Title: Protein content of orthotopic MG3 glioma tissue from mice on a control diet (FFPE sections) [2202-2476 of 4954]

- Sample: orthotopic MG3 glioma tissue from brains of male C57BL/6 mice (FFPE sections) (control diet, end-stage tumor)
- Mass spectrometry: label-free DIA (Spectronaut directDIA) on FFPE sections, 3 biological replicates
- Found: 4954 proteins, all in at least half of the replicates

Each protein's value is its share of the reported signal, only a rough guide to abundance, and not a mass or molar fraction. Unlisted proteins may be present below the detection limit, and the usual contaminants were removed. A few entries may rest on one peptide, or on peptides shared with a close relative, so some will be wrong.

rank	gene	protein	amount (ppm)	seen_in
2202	Fuca1	Tissue alpha-L-fucosidase	63	3/3
2203	Them6	Protein THEM6	63	3/3
2204	Zyx	Zyxin	63	3/3
2205	Uba5	Ubiquitin-like modifier-activating enzyme 5	63	3/3
2206	Gnl1	Guanine nucleotide-binding protein-like 1	63	3/3
2207	Sec14l2	SEC14-like protein 2	63	3/3
2208	Slc30a7	Zinc transporter 7	63	3/3
2209	Me3	NADP-dependent malic enzyme, mitochondrial	62	3/3
2210	Plppr4	Phospholipid phosphatase-related protein type 4	62	3/3
2211	Ccdc47	PAT complex subunit CCDC47	62	3/3
2212	Aif1	Allograft inflammatory factor 1	62	3/3
2213	Col6a1	Collagen alpha-1(VI) chain	62	3/3
2214	Extl2	Exostosin-like 2	62	3/3
2215	Trir	Telomerase RNA component interacting RNase	62	3/3
2216	Tial1	Nucleolysin TIAR	62	3/3
2217	Clpp	ATP-dependent Clp protease proteolytic subunit, mitochondrial	62	3/3
2218	Eif2s3y	Eukaryotic translation initiation factor 2 subunit 3, Y-linked	62	3/3
2219	Vps51	Vacuolar protein sorting-associated protein 51 homolog	62	3/3
2220	Kiaa0513	Uncharacterized protein KIAA0513	62	3/3
2221	Exoc3	Exocyst complex component 3	62	3/3
2222	Luc7l3	Luc7-like protein 3	62	3/3
2223	Swap70	Switch-associated protein 70	62	3/3
2224	Gmpr2	GMP reductase 2	62	3/3
2225	Mrps22	Small ribosomal subunit protein mS22	62	3/3
2226	Metap1	Methionine aminopeptidase 1	62	3/3
2227	Ncoa5	Nuclear receptor coactivator 5	62	3/3
2228	Tsg101	Tumor susceptibility gene 101 protein	62	3/3
2229	Polr2c	DNA-directed RNA polymerase II subunit RPB3	62	3/3
2230	Pitpnb	Phosphatidylinositol transfer protein beta isoform	62	3/3
2231	Cplane1	Ciliogenesis and planar polarity effector 1	62	3/3
2232	Rnmt	mRNA cap guanine-N(7) methyltransferase	62	3/3
2233	Acsl3	Fatty acid CoA ligase Acsl3	62	3/3
2234	Tfam	Transcription factor A, mitochondrial	62	3/3
2235	Diras2	GTP-binding protein Di-Ras2	62	3/3
2236	Nptx1	Neuronal pentraxin-1	61	3/3
2237	Afdn	Afadin	61	3/3
2238	Xrcc5	X-ray repair cross-complementing protein 5	61	3/3
2239	Xrcc6	X-ray repair cross-complementing protein 6	61	3/3
2240	Prkaa1	5'-AMP-activated protein kinase catalytic subunit alpha-1	61	3/3
2241	Rer1	Protein RER1	61	3/3
2242	Nrxn3	Neurexin-3	61	3/3
2243	Usp9x	Ubiquitin carboxyl-terminal hydrolase 9X	61	3/3
2244	Rsl1d1	Ribosomal L1 domain-containing protein 1	61	3/3
2245	Acyp1	Acylphosphatase-1	61	3/3
2246	Mtrex	Exosome RNA helicase MTR4	61	3/3
2247	Tmem50b	Transmembrane protein 50B	61	3/3
2248	Gfm1	Elongation factor G, mitochondrial	61	3/3
2249	Tmem126a	Transmembrane protein 126A	61	3/3
2250	Ppa2	Inorganic pyrophosphatase 2, mitochondrial	61	3/3
2251	Lpcat2	Lysophosphatidylcholine acyltransferase 2	61	3/3
2252	Scrn3	Secernin-3	61	3/3
2253	Uox	Uricase	61	3/3
2254	Dck	Deoxycytidine kinase	61	3/3
2255	Cdk5rap3	CDK5 regulatory subunit-associated protein 3	61	3/3
2256	Dip2b	Disco-interacting protein 2 homolog B	61	3/3
2257	Gng7	Guanine nucleotide-binding protein G(I)/G(S)/G(O) subunit gamma-7	61	3/3
2258	Gria3	Glutamate receptor 3	61	3/3
2259	Pdcd10	Programmed cell death protein 10	61	3/3
2260	Cyp2c29	Cytochrome P450 2C29	61	3/3
2261	Dpm3	Dolichol-phosphate mannosyltransferase subunit 3	61	3/3
2262	Nit2	Omega-amidase NIT2	60	3/3
2263	Polr2b	DNA-directed RNA polymerase II subunit RPB2	60	3/3
2264	Aig1	Androgen-induced gene 1 protein	60	2/3
2265	Coro7	Coronin-7	60	3/3
2266	Cyp2d10	Cytochrome P450 2D10	60	3/3
2267	Sh3kbp1	SH3 domain-containing kinase-binding protein 1	60	3/3
2268	Lzic	Protein LZIC	60	3/3
2269	Q91V76	Ester hydrolase C11orf54 homolog	60	3/3
2270	Rab6b	Ras-related protein Rab-6B	60	3/3
2271	Rab3gap2	Rab3 GTPase-activating protein non-catalytic subunit	60	3/3
2272	Snap47	Synaptosomal-associated protein 47	60	3/3
2273	Col4a1	Collagen alpha-1(IV) chain	60	3/3
2274	Lypla1	Acyl-protein thioesterase 1	60	3/3
2275	Ckmt2	Creatine kinase S-type, mitochondrial	60	3/3
2276	Eif2s3x	Eukaryotic translation initiation factor 2 subunit 3, X-linked	59	3/3
2277	Ces2e	Pyrethroid hydrolase Ces2e	59	2/3
2278	Fam162a	Protein FAM162A	59	3/3
2279	Acsl6	Long-chain-fatty-acid--CoA ligase 6	59	3/3
2280	Pofut2	GDP-fucose protein O-fucosyltransferase 2	59	3/3
2281	Eogt	EGF domain-specific O-linked N-acetylglucosamine transferase	59	3/3
2282	Bckdha	2-oxoisovalerate dehydrogenase subunit alpha, mitochondrial	59	3/3
2283	Ppp6r1	Serine/threonine-protein phosphatase 6 regulatory subunit 1	59	3/3
2284	Nova1	RNA-binding protein Nova-1	59	3/3
2285	Apip	Methylthioribulose-1-phosphate dehydratase	59	3/3
2286	Nudt16	U8 snoRNA-decapping enzyme	59	3/3
2287	Znf326	DBIRD complex subunit ZNF326	59	3/3
2288	Fmn2	Formin-2	59	3/3
2289	Imp3	U3 small nucleolar ribonucleoprotein protein IMP3	59	3/3
2290	Pcbd1	Pterin-4-alpha-carbinolamine dehydratase	59	3/3
2291	Sfxn1	Sideroflexin-1	59	3/3
2292	Pmm2	Phosphomannomutase 2	59	3/3
2293	Abcg2	Broad substrate specificity ATP-binding cassette transporter ABCG2	59	3/3
2294	Nf1	Neurofibromin	59	3/3
2295	Tm9sf3	Transmembrane 9 superfamily member 3	59	3/3
2296	Rplp1	Large ribosomal subunit protein P1	59	3/3
2297	Bcl2l13	Bcl-2-like protein 13	59	3/3
2298	Trap1	Heat shock protein 75 kDa, mitochondrial	59	3/3
2299	Rpa2	Replication protein A 32 kDa subunit	59	3/3
2300	Aarsd1	Alanyl-tRNA editing protein Aarsd1	59	3/3
2301	Adar	Double-stranded RNA-specific adenosine deaminase	59	3/3
2302	Gtf2b	Transcription initiation factor IIB	59	3/3
2303	Bcat1	Branched-chain-amino-acid aminotransferase, cytosolic	59	3/3
2304	Nagk	N-acetyl-D-glucosamine kinase	59	3/3
2305	Itpa	Inosine triphosphate pyrophosphatase	59	3/3
2306	Dsp	Desmoplakin	59	3/3
2307	Sdf2l1	Stromal cell-derived factor 2-like protein 1	59	3/3
2308	Msto1	Protein misato homolog 1	59	3/3
2309	Pi4ka	Phosphatidylinositol 4-kinase alpha	58	3/3
2310	Endod1	Endonuclease domain-containing 1 protein	58	3/3
2311	Stard10	START domain-containing protein 10	58	2/3
2312	Rap1gap	Rap1 GTPase-activating protein 1	58	3/3
2313	Pcbp3	Poly(rC)-binding protein 3	58	3/3
2314	Chdh	Choline dehydrogenase, mitochondrial	58	3/3
2315	Prpf6	Pre-mRNA-processing factor 6	58	3/3
2316	Ifit3	Interferon-induced protein with tetratricopeptide repeats 3	58	3/3
2317	Fahd1	Oxaloacetate tautomerase FAHD1, mitochondrial	58	3/3
2318	Cnih4	Protein cornichon homolog 4	58	3/3
2319	H2-DMa	Class II histocompatibility antigen, M alpha chain	58	3/3
2320	Enpp4	Bis(5'-adenosyl)-triphosphatase enpp4	58	3/3
2321	Scly	Selenocysteine lyase	58	3/3
2322	Bag3	BAG family molecular chaperone regulator 3	57	3/3
2323	Pgm3	Phosphoacetylglucosamine mutase	57	3/3
2324	Serf2	Small EDRK-rich factor 2	57	3/3
2325	Slc25a10	Mitochondrial dicarboxylate carrier	57	3/3
2326	Mrpl18	Large ribosomal subunit protein uL18m	57	3/3
2327	Agpat1	1-acyl-sn-glycerol-3-phosphate acyltransferase alpha	57	3/3
2328	Prkce	Protein kinase C epsilon type	57	3/3
2329	Mob4	MOB-like protein phocein	57	3/3
2330	Pkp4	Plakophilin-4	57	3/3
2331	Mpi	Mannose-6-phosphate isomerase	57	3/3
2332	Iqsec1	IQ motif and SEC7 domain-containing protein 1	57	3/3
2333	Hepacam	Hepatic and glial cell adhesion molecule	57	3/3
2334	Cfh	Complement factor H	57	3/3
2335	Rpl37a	Large ribosomal subunit protein eL43	57	3/3
2336	Med24	Mediator of RNA polymerase II transcription subunit 24	57	3/3
2337	Nup155	Nuclear pore complex protein Nup155	57	3/3
2338	Dynll2	Dynein light chain 2, cytoplasmic	57	3/3
2339	Ago4/Ago3/Ago1	Protein argonaute-4	57	3/3
2340	Adam23	Disintegrin and metalloproteinase domain-containing protein 23	57	3/3
2341	Slc12a2	Solute carrier family 12 member 2	57	3/3
2342	Rabggta	Geranylgeranyl transferase type-2 subunit alpha	57	3/3
2343	Acyp2	Acylphosphatase-2	57	3/3
2344	Armc1	Armadillo repeat-containing protein 1	57	3/3
2345	Emc2	ER membrane protein complex subunit 2	57	3/3
2346	Cops8	COP9 signalosome complex subunit 8	57	3/3
2347	Cyp4f3/Cyp4f14	Cytochrome P450 4F3	57	3/3
2348	Tjp1	Tight junction protein 1	57	3/3
2349	Poldip2	Polymerase delta-interacting protein 2	56	3/3
2350	Pnn	Pinin	56	3/3
2351	Pol	Retrovirus-related Pol polyprotein	56	3/3
2352	Wasl	Actin nucleation-promoting factor WASL	56	3/3
2353	Tpr	Nucleoprotein TPR	56	3/3
2354	Mcts1	Malignant T-cell-amplified sequence 1	56	3/3
2355	Itgb2	Integrin beta-2	56	3/3
2356	Gpx3	Glutathione peroxidase 3	56	3/3
2357	Rragc	Ras-related GTP-binding protein C	56	3/3
2358	Ap3b1	AP-3 complex subunit beta-1	56	3/3
2359	Kiaa1549	UPF0606 protein KIAA1549	56	3/3
2360	Ankfy1	Rabankyrin-5	56	3/3
2361	Gbp2	Guanylate-binding protein 2	56	3/3
2362	Fsd1	Fibronectin type III and SPRY domain-containing protein 1	56	3/3
2363	Ociad1	OCIA domain-containing protein 1	56	3/3
2364	Agfg1	Arf-GAP domain and FG repeat-containing protein 1	56	3/3
2365	Rdh7	Retinol dehydrogenase 7	56	3/3
2366	Rab9b	Ras-related protein Rab-9B	56	3/3
2367	Ifitm3	Interferon-induced transmembrane protein 3	56	3/3
2368	Brix1	Ribosome biogenesis protein BRX1 homolog	55	3/3
2369	Kctd4	BTB/POZ domain-containing protein KCTD4	55	3/3
2370	Appl1	DCC-interacting protein 13-alpha	55	3/3
2371	Abracl	Costars family protein ABRACL	55	3/3
2372	Gatad2b	Transcriptional repressor p66-beta	55	3/3
2373	Abhd16a	Phosphatidylserine lipase ABHD16A	55	3/3
2374	Pgam5	Serine/threonine-protein phosphatase PGAM5, mitochondrial	55	3/3
2375	Mt-Cyb	Cytochrome b	55	3/3
2376	Adprs	ADP-ribosylhydrolase ARH3	55	3/3
2377	Akr1d1	Aldo-keto reductase family 1 member D1	55	3/3
2378	Trim2	Tripartite motif-containing protein 2	55	3/3
2379	Ehd4	EH domain-containing protein 4	55	3/3
2380	Stub1	E3 ubiquitin-protein ligase CHIP	55	3/3
2381	Exoc4	Exocyst complex component 4	55	3/3
2382	Itga1	Integrin alpha-1	55	3/3
2383	Adpgk	ADP-dependent glucokinase	55	3/3
2384	Mien1	Migration and invasion enhancer 1	55	3/3
2385	Fdx1	Adrenodoxin, mitochondrial	55	3/3
2386	Xrn2	5'-3' exoribonuclease 2	55	3/3
2387	Dusp14	Dual specificity protein phosphatase 14	54	3/3
2388	Dlg1	Disks large homolog 1	54	3/3
2389	Supt5h	Transcription elongation factor SPT5	54	3/3
2390	Ppp5c	Serine/threonine-protein phosphatase 5	54	3/3
2391	Sap30bp	SAP30-binding protein	54	3/3
2392	Cmbl	Carboxymethylenebutenolidase homolog	54	3/3
2393	Ppm1a	Protein phosphatase 1A	54	3/3
2394	Mon2	Protein MON2 homolog	54	3/3
2395	Wnk1	Serine/threonine-protein kinase WNK1	54	3/3
2396	Oas1a	2'-5'-oligoadenylate synthase 1A	54	3/3
2397	Mri1	Methylthioribose-1-phosphate isomerase	54	3/3
2398	Tram1	Translocating chain-associated membrane protein 1	54	3/3
2399	Mtor	Serine/threonine-protein kinase mTOR	54	3/3
2400	Pgm2l1	Glucose 1,6-bisphosphate synthase	54	3/3
2401	Dhx29	ATP-dependent RNA helicase DHX29	54	3/3
2402	Cept1	Choline/ethanolaminephosphotransferase 1	54	3/3
2403	Pdxdc1	Pyridoxal-dependent decarboxylase domain-containing protein 1	54	3/3
2404	Pip4k2a	Phosphatidylinositol 5-phosphate 4-kinase type-2 alpha	54	3/3
2405	Ufl1	E3 UFM1-protein ligase 1	54	3/3
2406	Copz1	Coatomer subunit zeta-1	54	3/3
2407	Raver1	Ribonucleoprotein PTB-binding 1	54	3/3
2408	Gdap1l1	Ganglioside-induced differentiation-associated protein 1-like 1	53	3/3
2409	Tollip	Toll-interacting protein	53	3/3
2410	Sar1a	Small COPII coat GTPase SAR1A	53	3/3
2411	Ndufa7	NADH dehydrogenase [ubiquinone] 1 alpha subcomplex subunit 7	53	3/3
2412	Slc2a3	Solute carrier family 2, facilitated glucose transporter member 3	53	3/3
2413	Maged1	Melanoma-associated antigen D1	53	3/3
2414	Fermt3	Fermitin family homolog 3	53	3/3
2415	Smc3	Structural maintenance of chromosomes protein 3	53	3/3
2416	Glb1	Beta-galactosidase	53	3/3
2417	Psd3	PH and SEC7 domain-containing protein 3	53	3/3
2418	Camk2g	Calcium/calmodulin-dependent protein kinase type II subunit gamma	53	3/3
2419	Pdlim7	PDZ and LIM domain protein 7	53	3/3
2420	Ublcp1	Ubiquitin-like domain-containing CTD phosphatase 1	53	3/3
2421	Sorbs2	Sorbin and SH3 domain-containing protein 2	53	3/3
2422	Rock2	Rho-associated protein kinase 2	53	3/3
2423	Igf2r	Cation-independent mannose-6-phosphate receptor	53	3/3
2424	Pi4k2a	Phosphatidylinositol 4-kinase type 2-alpha	53	3/3
2425	Ik	Protein Red	53	3/3
2426	Selenbp1	Methanethiol oxidase	53	3/3
2427	Pex14	Peroxisomal membrane protein PEX14	53	3/3
2428	Rab35	Ras-related protein Rab-35	53	3/3
2429	Ezr	Ezrin	53	3/3
2430	Lgmn	Legumain	53	3/3
2431	Diablo	Diablo IAP-binding mitochondrial protein	53	3/3
2432	Pef1	Peflin	53	3/3
2433	Tdrd7	Tudor domain-containing protein 7	53	3/3
2434	Ddrgk1	DDRGK domain-containing protein 1	53	3/3
2435	Prkaca	cAMP-dependent protein kinase catalytic subunit alpha	53	3/3
2436	Aip	AH receptor-interacting protein	53	3/3
2437	Ap3s1	AP-3 complex subunit sigma-1	53	3/3
2438	Mrpl21	Large ribosomal subunit protein bL21m	53	3/3
2439	Q3UE31	Uncharacterized protein KIAA0930 homolog	53	3/3
2440	Araf	Serine/threonine-protein kinase A-Raf	53	3/3
2441	Rbm25	RNA-binding protein 25	52	3/3
2442	Pon2	Serum paraoxonase/arylesterase 2	52	3/3
2443	Wdr43	WD repeat-containing protein 43	52	3/3
2444	Mfap2	Microfibrillar-associated protein 2	52	3/3
2445	Irgq	Immunity-related GTPase family Q protein	52	3/3
2446	Sec24a	Protein transport protein Sec24A	52	3/3
2447	Polr1c	DNA-directed RNA polymerases I and III subunit RPAC1	52	3/3
2448	Tmem14c	Transmembrane protein 14C	52	3/3
2449	Map2k2	Dual specificity mitogen-activated protein kinase kinase 2	52	3/3
2450	Ccdc134	Coiled-coil domain-containing protein 134	52	3/3
2451	Stx6	Syntaxin-6	52	3/3
2452	Ero1a	ERO1-like protein alpha	52	3/3
2453	Gfer	FAD-linked sulfhydryl oxidase ALR	52	3/3
2454	Mapk14	Mitogen-activated protein kinase 14	52	3/3
2455	Prpf3	U4/U6 small nuclear ribonucleoprotein Prp3	52	3/3
2456	Nrcam	Neuronal cell adhesion molecule	52	3/3
2457	Smarce1	SWI/SNF-related matrix-associated actin-dependent regulator of chromatin subfamily E member 1	52	3/3
2458	Nrxn1	Neurexin-1	52	3/3
2459	Plod1	Procollagen-lysine,2-oxoglutarate 5-dioxygenase 1	52	3/3
2460	Anpep	Aminopeptidase N	52	3/3
2461	Enpp5	Ectonucleotide pyrophosphatase/phosphodiesterase family member 5	52	3/3
2462	Ttc39b	Tetratricopeptide repeat protein 39B	52	3/3
2463	Exosc7	Exosome complex exonuclease RRP42	52	3/3
2464	Sccpdh	Saccharopine dehydrogenase-like oxidoreductase	52	3/3
2465	Capn6	Calpain-6	52	3/3
2466	Dpp10	Inactive dipeptidyl peptidase 10	52	3/3
2467	Olfm1	Noelin	52	3/3
2468	Mrps6	Small ribosomal subunit protein bS6m	52	3/3
2469	Cpsf1	Cleavage and polyadenylation specificity factor subunit 1	52	3/3
2470	Llph	Protein LLP homolog	52	3/3
2471	Nefh	Neurofilament heavy polypeptide	51	3/3
2472	Lclat1	Lysocardiolipin acyltransferase 1	51	3/3
2473	Dis3	Exosome complex exonuclease RRP44	51	3/3
2474	Rad23a	UV excision repair protein RAD23 homolog A	51	3/3
2475	Htt	Huntingtin	51	3/3
2476	Fads1	Acyl-CoA (8-3)-desaturase	51	3/3